Syf2 (Pre-mRNA-splicing factor SYF2) in Rattus norvegicus

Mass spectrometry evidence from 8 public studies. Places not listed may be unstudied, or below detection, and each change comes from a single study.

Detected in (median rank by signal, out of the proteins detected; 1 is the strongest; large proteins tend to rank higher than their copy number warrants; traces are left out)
* spleen — #1400 of 2600 (1 study)
* heart primordium — #2900 of 7200 (1 study)
* INS-1 832/13 cells — #2200 of 3200 (1 study)
* INS-1 cells — #3000 of 5000 (1 study)
* primitive heart tube — #3700 of 7100 (1 study)
* glomerulus — #3900 of 6200 (1 study)
* bone marrow mesenchymal stromal cells — #4900 of 7300 (1 study)
* INS-1E cells — #6500 of 10000 (1 study)

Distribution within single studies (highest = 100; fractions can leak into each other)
* fractions of INS-1E cells: nucleus 100, membranes 19, whole 16

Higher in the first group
* liver microsomal fraction of adult male Wistar rats; morphine (10 mg/kg daily, 10 days) vs saline control: 1.8-fold (n=3)

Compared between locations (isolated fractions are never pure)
* Rattus norvegicus INS-1E cells; nucleus vs total lysate: 5.7-fold higher (n=3)